Staphylococcus aureus rplM, Large ribosomal subunit protein uL13

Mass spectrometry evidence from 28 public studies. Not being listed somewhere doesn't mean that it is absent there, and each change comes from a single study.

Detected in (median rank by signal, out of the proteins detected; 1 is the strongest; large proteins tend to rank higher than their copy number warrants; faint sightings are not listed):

cultured cells | #61 of 1300 (22 studies, middle half 40 to 98)

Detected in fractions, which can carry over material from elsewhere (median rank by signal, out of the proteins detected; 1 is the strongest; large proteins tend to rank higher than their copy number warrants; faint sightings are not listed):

cultured cells, cytoplasm | #26 of 730 (1 study)
cultured cells, cell surface | #57 of 560 (3 studies, 26 to 100)
cultured cells, culture medium | #94 of 550 (4 studies, 50 to 130)

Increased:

monensin-resistant mutant 2 vs susceptible parent strain [Staphylococcus aureus USA300 JE2 strains grown in Mueller-Hinton broth]: 1.4× (n=2)
monensin-resistant mutant 3 vs susceptible parent strain [Staphylococcus aureus USA300 JE2 strains grown in Mueller-Hinton broth]: 1.3× (n=2)
monensin-resistant mutant 4 vs susceptible parent strain [Staphylococcus aureus USA300 JE2 strains grown in Mueller-Hinton broth]: 1.6× (n=2)

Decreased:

sorafenib (1.5 µM) vs DMSO [culture supernatant of Staphylococcus aureus NCTC 8325 cells]: 2.4× (n=4)
A549 cell infection environment vs TSB medium [ciprofloxacin-resistant Staphylococcus aureus (strain NCTC 8325 background)]: 2.3× (n=3)
6 h vs 3 h of growth [secreted proteins from Staphylococcus aureus USA300 LAC cultures grown in TSB]: 2.4× (n=4)
16 h vs 3 h of growth [secreted proteins from Staphylococcus aureus USA300 LAC cultures grown in TSB]: 4.7× (n=4)
cefazolin (16 µg/mL) vs untreated [Staphylococcus aureus USA300 JE2 cultures in BHI broth]: 1.9× (n=3)
growth on bovine serum vs growth on BHI [Staphylococcus aureus JE2 (MRSA) cultures grown on agar]: 2× (n=5)
growth in milk vs growth on BHI [Staphylococcus aureus JE2 (MRSA) cultures grown on agar]: 4.2× (n=5)
growth in milk vs growth on bovine serum [Staphylococcus aureus JE2 (MRSA) cultures grown on agar]: 2× (n=5)

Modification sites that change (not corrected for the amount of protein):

T51 phosphorylation (Q2FW38): stp deletion vs wild type, both at pH 5.5 [Staphylococcus aureus NCTC 8325 cells]: 17× higher (n=4)
T51 phosphorylation (Q2FW38): acidic pH 5.5 vs pH 7.4, wild type [Staphylococcus aureus NCTC 8325 cells]: 2.1× higher (n=4)